== Transglutaminase 2 (TGM2), Oryctolagus cuniculus ==

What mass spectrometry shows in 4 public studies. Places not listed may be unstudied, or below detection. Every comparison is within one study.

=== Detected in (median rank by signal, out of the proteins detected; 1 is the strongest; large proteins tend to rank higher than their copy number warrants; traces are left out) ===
liver; rank 36 of 800 (3 studies, 31 to 260)
heart left ventricle; rank 140 of 4300 (1 study)
liver (Oryctolagus cuniculus with Rabbit haemorrhagic disease virus); rank 160 of 1200 (1 study)